Desi2 Deubiquitinase DESI2 in Mus musculus

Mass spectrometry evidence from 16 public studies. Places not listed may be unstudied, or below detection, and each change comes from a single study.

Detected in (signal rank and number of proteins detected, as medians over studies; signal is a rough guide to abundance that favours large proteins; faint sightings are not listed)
  liver-recruited macrophages  no. 2600 of 4600 (1 study)
  gonadal white adipocytes  no. 3400 of 7600 (1 study)
  spinal cord stem cell cultures  no. 4400 of 7700 (1 study)
  embryonic fibroblasts  no. 4800 of 7700 (5 studies, 4400 to 5800)
  pluripotent stem cells  no. 4800 of 7000 (1 study)

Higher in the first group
  primary B cells from mouse lymph nodes; activated vs naive: quantified only in Activated control (n=3)
  splenic CD23+ B cells from mice, purified and stimulated in vitro; TLR9 ligand added vs none, in wild-type B cells stimulated with anti-IgM and anti-CD40: 1.7× (n=4)
  splenic CD23+ B cells from mice, purified and stimulated in vitro; TLR9 ligand added vs none, in Rock1 knockout B cells stimulated with anti-IgM and anti-CD40: 1.8× (n=4)
  B cells purified from lymph nodes of adult C57BL/6 mice; anti-CD40 (40 h) vs naive: quantified only in CD40 (n=3)
  liver of mice fed a choline-deficient, L-amino acid-defined, high-fat diet; Cideb ASO vs control ASO, both on CDAHFD: 1.7× (n=6)
  quiescent primary lung fibroblasts from mice, grown to confluence in culture; 450 mOsm/l medium vs 350 mOsm/l control, both at 37 °C: 2× (n=2)

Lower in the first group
  membrane fraction of bone marrow cells from INR leukemic mice co-cultured with bone marrow endothelial cells; Compound 27 Elovl1 inhibitor (7 days) vs vehicle: 1.7× (n=3)
  mouse macrophages in culture; Neisseria OMVs (50 µg/mL, 24 h) vs PBS: 1.8× (n=3)
  allograft tumors of mouse melanoma cells grown in C57BL/6 mice; Ndufs4 knockout vs non-targeting control: 1.3× (n=4)